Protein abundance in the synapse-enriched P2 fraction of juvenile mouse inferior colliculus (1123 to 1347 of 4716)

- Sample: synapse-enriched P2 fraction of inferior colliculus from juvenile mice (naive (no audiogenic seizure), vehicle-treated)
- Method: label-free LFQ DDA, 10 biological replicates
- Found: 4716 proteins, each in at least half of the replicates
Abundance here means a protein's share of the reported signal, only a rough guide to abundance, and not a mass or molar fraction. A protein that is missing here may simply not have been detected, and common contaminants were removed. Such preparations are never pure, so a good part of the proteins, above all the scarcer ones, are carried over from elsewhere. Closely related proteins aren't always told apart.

rank,gene,protein_id,protein,share (%),annotated_in
1123,Rheb,Q921J2,GTP-binding protein Rheb,0.012,endomembrane system and lysosome
1124,Ppp3cb,P48453,Serine/threonine-protein phosphatase 2B catalytic subunit beta isoform,0.012,cytoplasm
1125,Cuta,Q9CQ89,Protein CutA,0.012,
1126,Ptbp2,Q91Z31,Polypyrimidine tract-binding protein 2,0.012,nucleus
1127,Grm3,Q9QYS2,Metabotropic glutamate receptor 3,0.012,cell membrane
1128,Idh2,P54071,"Isocitrate dehydrogenase [NADP], mitochondrial",0.012,mitochondrion
1129,Psd2,Q6P1I6,PH and SEC7 domain-containing protein 2,0.012,cell membrane and cell projection
1130,Naxd,Q9CZ42,ATP-dependent (S)-NAD(P)H-hydrate dehydratase,0.012,mitochondrion
1131,Capza1,P47753,F-actin-capping protein subunit alpha-1,0.012,cytoplasm and cytoskeleton
1132,Cd9,P40240,CD9 antigen,0.012,cell membrane and membrane
1133,Ap1g1,P22892,AP-1 complex subunit gamma-1,0.012,Golgi and cytoplasmic vesicle
1134,Prxl2a,Q9CYH2,Peroxiredoxin-like 2A,0.012,cytoplasm and secreted
1135,Sirpa,P97797,Tyrosine-protein phosphatase non-receptor type substrate 1,0.012,membrane
1136,Dusp3,Q9D7X3,Dual specificity protein phosphatase 3,0.012,nucleus and cytoplasm
1137,Fkbp8,O35465,Peptidyl-prolyl cis-trans isomerase FKBP8,0.012,mitochondrion
1138,Hnrnpa1,P49312,Heterogeneous nuclear ribonucleoprotein A1,0.012,nucleus and cytoplasm
1139,Acaa1a/Acaa1b,Q921H8,"3-ketoacyl-CoA thiolase A, peroxisomal",0.012,peroxisome
1140,Dstn,Q9R0P5,Destrin,0.012,
1141,Ptprd,Q64487,Receptor-type tyrosine-protein phosphatase delta,0.012,membrane
1142,Slc25a25,A2ASZ8,Mitochondrial adenyl nucleotide antiporter SLC25A25,0.012,mitochondrion
1143,Abcb7,Q61102,"Iron-sulfur clusters transporter ABCB7, mitochondrial",0.012,mitochondrion
1144,Bphl,Q8R164,Serine hydrolase BPHL,0.012,mitochondrion
1145,Bsn,O88737,Protein bassoon,0.012,cytoplasm and presynaptic active zone
1146,Eif3d,O70194,Eukaryotic translation initiation factor 3 subunit D,0.012,cytoplasm
1147,Purg,Q8R4E6,Purine-rich element-binding protein gamma,0.012,nucleus
1148,Pcnp,Q6P8I4,PEST proteolytic signal-containing nuclear protein,0.012,nucleus
1149,Actr10,Q9QZB7,Actin-related protein 10,0.012,cytoplasm and cytoskeleton
1150,Tollip,Q9QZ06,Toll-interacting protein,0.012,cytoplasm and endosome
1151,Celf2,Q9Z0H4,CUGBP Elav-like family member 2,0.012,nucleus and cytoplasm
1152,Ube2d2,P62838,Ubiquitin-conjugating enzyme E2 D2,0.012,
1153,Arl8b,Q9CQW2,ADP-ribosylation factor-like protein 8B,0.012,late endosome membrane and lysosome
1154,Ppp1r7,Q3UM45,Protein phosphatase 1 regulatory subunit 7,0.012,nucleus
1155,Tardbp,Q921F2,TAR DNA-binding protein 43,0.012,nucleus and cytoplasm
1156,Strap,Q9Z1Z2,Serine-threonine kinase receptor-associated protein,0.012,cytoplasm and nucleus
1157,Nherf1,P70441,Na(+)/H(+) exchange regulatory cofactor NHE-RF1,0.012,cytoplasm and apical cell membrane
1158,Clasp2,Q8BRT1,CLIP-associating protein 2,0.012,cytoplasm and cytoskeleton
1159,Rbx1,P62878,E3 ubiquitin-protein ligase RBX1,0.012,cytoplasm and nucleus
1160,Itsn1,E9Q0N0,Intersectin-1,0.012,
1161,Chmp2b,Q8BJF9,Charged multivesicular body protein 2b,0.012,cytoplasm and cytosol
1162,Gng7,Q61016,Guanine nucleotide-binding protein G(I)/G(S)/G(O) subunit gamma-7,0.012,cell membrane
1163,Sncg,Q9Z0F7,Gamma-synuclein,0.012,cytoplasm and perinuclear region
1164,Ppa2,Q91VM9,"Inorganic pyrophosphatase 2, mitochondrial",0.012,mitochondrion
1165,Psmc5,P62196,26S proteasome regulatory subunit 8,0.012,cytoplasm and nucleus
1166,Pgd,Q9DCD0,"6-phosphogluconate dehydrogenase, decarboxylating",0.012,cytoplasm
1167,Syngap1,F6SEU4,Ras/Rap GTPase-activating protein SynGAP,0.012,membrane and synapse
1168,Kcnab1,P63143,Voltage-gated potassium channel subunit beta-1,0.012,cytoplasm and membrane
1169,Ap1m1,P35585,AP-1 complex subunit mu-1,0.012,Golgi and cytoplasmic vesicle
1170,Psma2,P49722,Proteasome subunit alpha type-2,0.012,cytoplasm and nucleus
1171,Dhx36,Q8VHK9,ATP-dependent DNA/RNA helicase DHX36,0.012,nucleus and cytoplasm
1172,Top3b,Q9Z321,DNA topoisomerase 3-beta-1,0.012,
1173,Stk39,Q9Z1W9,STE20/SPS1-related proline-alanine-rich protein kinase,0.012,cytoplasm and nucleus
1174,Ap3m2,Q8R2R9,AP-3 complex subunit mu-2,0.012,Golgi and cytoplasmic vesicle membrane
1175,Snap47,Q8R570,Synaptosomal-associated protein 47,0.012,endomembrane system and cytoplasm
1176,Hdhd3,Q9CYW4,Haloacid dehalogenase-like hydrolase domain-containing protein 3,0.012,
1177,Traf3,Q60803,TNF receptor-associated factor 3,0.012,cytoplasm and endosome
1178,Vps18,Q8R307,Vacuolar protein sorting-associated protein 18 homolog,0.012,late endosome membrane and lysosome
1179,Ufm1,P61961,Ubiquitin-fold modifier 1,0.012,nucleus and cytoplasm
1180,Macf1,Q9QXZ0,"Microtubule-actin cross-linking factor 1, isoforms 1/2/3/4",0.012,cytoplasm and cytoskeleton
1181,Crym,O54983,Ketimine reductase mu-crystallin,0.012,cytoplasm
1182,Eci1,P42125,"Enoyl-CoA delta isomerase 1, mitochondrial",0.012,mitochondrion
1183,Snx3,O70492,Sorting nexin-3,0.012,early endosome and cytoplasmic vesicle
1184,Sdhc,Q9CZB0,"Succinate dehydrogenase cytochrome b560 subunit, mitochondrial",0.012,mitochondrion
1185,Epn1,Q80VP1,Epsin-1,0.012,cytoplasm and cell membrane
1186,Ppp2r2a,Q6P1F6,Serine/threonine-protein phosphatase 2A 55 kDa regulatory subunit B alpha isoform,0.012,
1187,Q6PIU9,Q6PIU9,Uncharacterized protein FLJ45252 homolog,0.012,
1188,Tmem30a,Q8VEK0,Cell cycle control protein 50A,0.012,membrane and cell membrane
1189,Reep1,Q8BGH4,Receptor expression-enhancing protein 1,0.012,membrane and mitochondrion
1190,Habp4,Q9JKS5,Intracellular hyaluronan-binding protein 4,0.012,nucleus and cytoplasm
1191,Romo1,P60603,Reactive oxygen species modulator 1,0.012,mitochondrion
1192,Ehd3,Q9QXY6,EH domain-containing protein 3,0.012,recycling endosome membrane and cell membrane
1193,Hnrnpm,Q9D0E1,Heterogeneous nuclear ribonucleoprotein M,0.012,nucleus
1194,Iars2,Q8BIJ6,"Isoleucine--tRNA ligase, mitochondrial",0.012,mitochondrion
1195,Gabbr1,Q9WV18,Gamma-aminobutyric acid type B receptor subunit 1,0.012,cell membrane and postsynaptic cell membrane
1196,Tpp2,Q64514,Tripeptidyl-peptidase 2,0.011,cytoplasm and nucleus
1197,Grm5,Q3UVX5,Metabotropic glutamate receptor 5,0.011,cell membrane
1198,Brk1,Q91VR8,Protein BRICK1,0.011,cytoplasm and cytoskeleton
1199,Crip2,Q9DCT8,Cysteine-rich protein 2,0.011,
1200,Ube2m,P61082,NEDD8-conjugating enzyme Ubc12,0.011,
1201,Wdr37,Q8CBE3,WD repeat-containing protein 37,0.011,cytoplasm and nucleus
1202,Mtcl3,Q6NZL0,Microtubule cross-linking factor 3,0.011,membrane
1203,Enpp6,Q8BGN3,Glycerophosphocholine cholinephosphodiesterase ENPP6,0.011,cell membrane
1204,Ctnnd2,O35927,Catenin delta-2,0.011,nucleus and cell junction
1205,Rhog,P84096,Rho-related GTP-binding protein RhoG,0.011,cell membrane
1206,Csnk2b,P67871,Casein kinase II subunit beta,0.011,nucleus
1207,Get3,O54984,ATPase GET3,0.011,cytoplasm and endoplasmic reticulum
1208,Npc2,Q9Z0J0,NPC intracellular cholesterol transporter 2,0.011,secreted and endoplasmic reticulum
1209,Smap1,Q91VZ6,Stromal membrane-associated protein 1,0.011,cell membrane
1210,Tsc22d1,P62500,TSC22 domain family protein 1,0.011,cytoplasm and nucleus
1211,Hnrnpl,Q8R081,Heterogeneous nuclear ribonucleoprotein L,0.011,nucleus and nucleoplasm
1212,Ppif,Q99KR7,"Peptidyl-prolyl cis-trans isomerase F, mitochondrial",0.011,mitochondrion
1213,Mrtfb,P59759,Myocardin-related transcription factor B,0.011,nucleus
1214,Ube2v2,Q9D2M8,Ubiquitin-conjugating enzyme E2 variant 2,0.011,
1215,Decr1,Q9CQ62,"2,4-dienoyl-CoA reductase [(3E)-enoyl-CoA-producing], mitochondrial",0.011,mitochondrion
1216,Atp8a1,P70704,Phospholipid-transporting ATPase IA,0.011,cytoplasmic vesicle and secretory vesicle
1217,Aldh3a2,P47740,Aldehyde dehydrogenase family 3 member A2,0.011,membrane and microsome membrane
1218,Cdh2,P15116,Cadherin-2,0.011,cell membrane and sarcolemma
1219,Camk2n2,Q78WH7,Calcium/calmodulin-dependent protein kinase II inhibitor 2,0.011,nucleus and cytoplasm
1220,Ewsr1,Q61545,RNA-binding protein EWS,0.011,nucleus and cytoplasm
1221,Pef1,Q8BFY6,Peflin,0.011,cytoplasm and endoplasmic reticulum
1222,Edf1,Q9JMG1,Endothelial differentiation-related factor 1,0.011,cytoplasm and nucleus
1223,Prkacb,P68181,cAMP-dependent protein kinase catalytic subunit beta,0.011,cytoplasm and cell membrane
1224,Tsn,Q62348,Translin,0.011,cytoplasm and nucleus
1225,Oat,P29758,"Ornithine aminotransferase, mitochondrial",0.011,mitochondrion
1226,Brsk1,Q5RJI5,Serine/threonine-protein kinase BRSK1,0.011,cytoplasm and nucleus
1227,Lancl1,O89112,Glutathione S-transferase LANCL1,0.011,cytoplasm and cell membrane
1228,Apmap,Q9D7N9,Adipocyte plasma membrane-associated protein,0.011,membrane
1229,Fyn,P39688,Tyrosine-protein kinase Fyn,0.011,cytoplasm and nucleus
1230,Stmn3,O70166,Stathmin-3,0.011,Golgi and cell projection
1231,Nebl,Q9DC07,LIM zinc-binding domain-containing Nebulette,0.011,cytoplasm
1232,Gpx1,P11352,Glutathione peroxidase 1,0.011,cytoplasm and mitochondrion
1233,Actn1,Q7TPR4,Alpha-actinin-1,0.011,cytoplasm and cytoskeleton
1234,Emb,P21995,Embigin,0.011,cell membrane and synapse
1235,Nrxn1,Q9CS84,Neurexin-1,0.011,presynaptic cell membrane
1236,Hcn1,O88704,Potassium/sodium hyperpolarization-activated cyclic nucleotide-gated channel 1,0.011,cell membrane
1237,Dync1i1,O88485,Cytoplasmic dynein 1 intermediate chain 1,0.011,cytoplasm and chromosome
1238,Cspg5,Q71M36,Chondroitin sulfate proteoglycan 5,0.011,cell membrane and synaptic cell membrane
1239,Rpl22l1,Q9D7S7,Ribosomal protein eL22-like 1,0.011,
1240,Pafah1b2,Q61206,Platelet-activating factor acetylhydrolase IB subunit alpha2,0.011,cytoplasm
1241,Psma1,Q9R1P4,Proteasome subunit alpha type-1,0.011,cytoplasm and nucleus
1242,Ranbp1,P34022,Ran-specific GTPase-activating protein,0.011,
1243,Sdc3,Q64519,Syndecan-3,0.011,cell membrane
1244,Ccdc47,Q9D024,PAT complex subunit CCDC47,0.011,endoplasmic reticulum and rough endoplasmic reticulum membrane
1245,Timm44,O35857,Mitochondrial import inner membrane translocase subunit TIM44,0.011,mitochondrion
1246,Anxa2,P07356,Annexin A2,0.011,secreted and extracellular space
1247,Gsta4,P24472,Glutathione S-transferase A4,0.011,cytoplasm
1248,Adk,P55264,Adenosine kinase,0.011,nucleus and cytoplasm
1249,Cyb5a,P56395,Cytochrome b5,0.011,endoplasmic reticulum and microsome membrane
1250,Iqsec1,Q8R0S2,IQ motif and SEC7 domain-containing protein 1,0.011,cytoplasm and nucleus
1251,Scarb2,O35114,Lysosome membrane protein 2,0.011,lysosome
1252,Fus,P56959,RNA-binding protein FUS,0.011,nucleus
1253,Hexb,P20060,Beta-hexosaminidase subunit beta,0.011,lysosome and cytoplasmic vesicle
1254,Rhot1,Q8BG51,Mitochondrial Rho GTPase 1,0.011,mitochondrion
1255,Vars1,Q9Z1Q9,Valine--tRNA ligase,0.011,
1256,Eprs1,Q8CGC7,Bifunctional glutamate/proline--tRNA ligase,0.011,cytoplasm and cytosol
1257,Hccs,P53702,Holocytochrome c-type synthase,0.011,mitochondrion and membrane
1258,Mras,O08989,Ras-related protein M-Ras,0.011,cell membrane
1259,Cops4,O88544,COP9 signalosome complex subunit 4,0.011,cytoplasm and nucleus
1260,Dync1li2,Q6PDL0,Cytoplasmic dynein 1 light intermediate chain 2,0.011,cytoplasm and cytoskeleton
1261,Aifm1,Q9Z0X1,"Apoptosis-inducing factor 1, mitochondrial",0.011,mitochondrion and cytoplasm
1262,Ola1,Q9CZ30,Obg-like ATPase 1,0.011,cytoplasm and nucleus
1263,Ugt8,Q64676,2-hydroxyacylsphingosine 1-beta-galactosyltransferase,0.011,membrane and endoplasmic reticulum
1264,Ak2,Q9WTP6,"Adenylate kinase 2, mitochondrial",0.011,mitochondrion
1265,Aars1,Q8BGQ7,"Alanine--tRNA ligase, cytoplasmic",0.011,cytoplasm and nucleus
1266,Psmd1,Q3TXS7,26S proteasome non-ATPase regulatory subunit 1,0.011,
1267,Hgs,Q99LI8,Hepatocyte growth factor-regulated tyrosine kinase substrate,0.011,cytoplasm and early endosome membrane
1268,Ablim2,Q8BL65,Actin-binding LIM protein 2,0.011,cytoplasm
1269,Rpn2,A2ACG7,Dolichyl-diphosphooligosaccharide--protein glycosyltransferase subunit 2,0.011,
1270,Ppp1r9a,H3BJD6,Neurabin-1,0.011,
1271,Fer,P70451,Tyrosine-protein kinase Fer,0.011,cytoplasm and cytoskeleton
1272,Ppp2r5e,Q61151,Serine/threonine-protein phosphatase 2A 56 kDa regulatory subunit epsilon isoform,0.011,cytoplasm
1273,Txnrd1,Q9JMH6,"Thioredoxin reductase 1, cytoplasmic",0.011,cytoplasm
1274,Dmtn,Q9WV69,Dematin,0.011,cytoplasm and cytosol
1275,Ndufv3,Q3U422,NADH:ubiquinone oxidoreductase core subunit V3,0.011,
1276,Psmb1,O09061,Proteasome subunit beta type-1,0.011,cytoplasm and nucleus
1277,Tom1l2,Q5SRX1,TOM1-like protein 2,0.011,
1278,Apoa2,P09813,Apolipoprotein A-II,0.011,secreted
1279,Ethe1,Q9DCM0,"Persulfide dioxygenase ETHE1, mitochondrial",0.011,cytoplasm and nucleus
1280,Penk,P22005,Proenkephalin-A,0.01,cytoplasmic vesicle and secretory vesicle
1281,Nmt1,O70310,Glycylpeptide N-tetradecanoyltransferase 1,0.01,cytoplasm and cytosol
1282,Psmb7,P70195,Proteasome subunit beta type-7,0.01,cytoplasm and nucleus
1283,Slc27a4,Q91VE0,Long-chain fatty acid transport protein 4,0.01,endoplasmic reticulum
1284,Spast,Q9QYY8,Spastin,0.01,membrane and endoplasmic reticulum
1285,Cyp51a1,Q8K0C4,Lanosterol 14-alpha demethylase,0.01,endoplasmic reticulum and microsome membrane
1286,Otud4,B2RRE7,OTU domain-containing protein 4,0.01,cytoplasm and nucleus
1287,Kif21a,Q9QXL2,Kinesin-like protein KIF21A,0.01,cytoplasm and cytoskeleton
1288,Tpd52l2,Q9CYZ2,Tumor protein D54,0.01,
1289,Ptma,P26350,Prothymosin alpha,0.01,nucleus
1290,Snx2,Q9CWK8,Sorting nexin-2,0.01,early endosome membrane and cell projection
1291,F3,P20352,Tissue factor,0.01,membrane
1292,Fxr1,Q61584,RNA-binding protein FXR1,0.01,cytoplasm and cytoplasmic ribonucleoprotein granule
1293,Acox1,Q9R0H0,Peroxisomal acyl-coenzyme A oxidase 1,0.01,peroxisome
1294,Ftl1,Q9CPX4,Ferritin,0.01,
1295,Nudc,O35685,Nuclear migration protein nudC,0.01,cytoplasm and cytoskeleton
1296,Nlgn3,Q8BYM5,Neuroligin-3,0.01,cell membrane and synapse
1297,Snrpd1,P62315,Small nuclear ribonucleoprotein Sm D1,0.01,cytoplasm and cytosol
1298,Csnk2a1,Q60737,Casein kinase II subunit alpha,0.01,nucleus
1299,Rab21,P35282,Ras-related protein Rab-21,0.01,endoplasmic reticulum and Golgi
1300,Dst,Q91ZU6,Dystonin,0.01,cytoplasm and cytoskeleton
1301,Ilf2,Q9CXY6,Interleukin enhancer-binding factor 2,0.01,nucleus and nucleolus
1302,Nutf2,P61971,Nuclear transport factor 2,0.01,cytoplasm and cytosol
1303,Eif4e,P63073,Eukaryotic translation initiation factor 4E,0.01,cytoplasm and p-body
1304,Ckap5,A2AGT5,Cytoskeleton-associated protein 5,0.01,cytoplasm and cytoskeleton
1305,Acsl3,Q9CZW4,Fatty acid CoA ligase Acsl3,0.01,mitochondrion and peroxisome
1306,Pdap1,Q3UHX2,28 kDa heat- and acid-stable phosphoprotein,0.01,
1307,Adap1,E9PY16,ArfGAP with dual PH domains 1,0.01,
1308,Gm7073,E9QAS1,Predicted gene 7073,0.01,
1309,Erc2,Q6PH08,ERC protein 2,0.01,cytoplasm and synapse
1310,Syn3,Q8JZP2,Synapsin-3,0.01,cytoplasmic vesicle and secretory vesicle
1311,Epdr1,Q99M71,Mammalian ependymin-related protein 1,0.01,lysosome and secreted
1312,Acadm,P45952,"Medium-chain specific acyl-CoA dehydrogenase, mitochondrial",0.01,mitochondrion
1313,Cnpy2,Q9QXT0,Protein canopy homolog 2,0.01,endoplasmic reticulum
1314,Vps45,P97390,Vacuolar protein sorting-associated protein 45,0.01,Golgi and endosome membrane
1315,Fech,P22315,"Ferrochelatase, mitochondrial",0.01,mitochondrion
1316,Ppp6c,Q9CQR6,Serine/threonine-protein phosphatase 6 catalytic subunit,0.01,mitochondrion and cytoplasm
1317,Klc2,O88448,Kinesin light chain 2,0.01,cytoplasm and cytoskeleton
1318,Sec31a,Q3UPL0,Protein transport protein Sec31A,0.01,cytoplasm and cytoplasmic vesicle
1319,Sugt1,Q9CX34,Protein SGT1 homolog,0.01,cytoplasm and nucleus
1320,Grpel1,Q99LP6,"GrpE protein homolog 1, mitochondrial",0.01,mitochondrion
1321,Ass1,P16460,Argininosuccinate synthase,0.01,cytoplasm and cytosol
1322,Acsl4,Q9QUJ7,Long-chain-fatty-acid--CoA ligase 4,0.01,mitochondrion and peroxisome
1323,Atxn2l,Q7TQH0,Ataxin-2-like protein,0.01,membrane and cytoplasm
1324,Kctd8,Q50H33,BTB/POZ domain-containing protein KCTD8,0.01,presynaptic cell membrane and postsynaptic cell membrane
1325,Pld3,O35405,5'-3' exonuclease PLD3,0.01,endoplasmic reticulum and lysosome
1326,H2aj/H2ac25,Q8R1M2,Histone H2A.J,0.01,nucleus and chromosome
1327,Tmx3,Q8BXZ1,Protein disulfide-isomerase TMX3,0.01,endoplasmic reticulum
1328,Pcp4l1,Q6W8Q3,Purkinje cell protein 4-like protein 1,0.01,
1329,Stxbp5l,Q5DQR4,Syntaxin-binding protein 5-like,0.01,cytoplasm and cell membrane
1330,Wdr19,Q3UGF1,WD repeat-containing protein 19,0.01,cell projection and cilium
1331,Wasf3,Q8VHI6,Actin-binding protein WASF3,0.01,cytoplasm and cytoskeleton
1332,Clip2,Q9Z0H8,CAP-Gly domain-containing linker protein 2,0.01,cytoplasm and cytoskeleton
1333,Lta4h,P24527,Leukotriene A-4 hydrolase,0.01,cytoplasm
1334,Wasf1,Q8R5H6,Actin-binding protein WASF1,0.01,cytoplasm and cytoskeleton
1335,Tubgcp3,P58854,Gamma-tubulin complex component 3,0.0099,cytoplasm and cytoskeleton
1336,Dbnl,Q62418,Drebrin-like protein,0.0099,cytoplasm and cytoskeleton
1337,Pycr3,Q9DCC4,Pyrroline-5-carboxylate reductase 3,0.0099,cytoplasm
1338,Dync1i2,Q3TPJ8,Cytoplasmic dynein 1 intermediate chain 2,0.0099,
1339,Rab6a,P35279,Ras-related protein Rab-6A,0.0099,Golgi and cytoplasmic vesicle
1340,Yars1,Q91WQ3,"Tyrosine--tRNA ligase, cytoplasmic",0.0099,cytoplasm and nucleus
1341,Ak4,Q9WUR9,"Adenylate kinase 4, mitochondrial",0.0099,mitochondrion
1342,Actn4,P57780,Alpha-actinin-4,0.0099,nucleus and cytoplasm
1343,Kctd12,Q6WVG3,BTB/POZ domain-containing protein KCTD12,0.0099,presynaptic cell membrane and postsynaptic cell membrane
1344,Ppfia3,P60469,Liprin-alpha-3,0.0099,cytoplasm and cytoplasmic vesicle
1345,Stx7,O70439,Syntaxin-7,0.0099,early endosome membrane
1346,Fnbp1,Q80TY0,Formin-binding protein 1,0.0098,cytoplasm and cytoskeleton
1347,Pacsin2,Q9WVE8,Protein kinase C and casein kinase substrate in neurons protein 2,0.0098,cytoplasm and cytoskeleton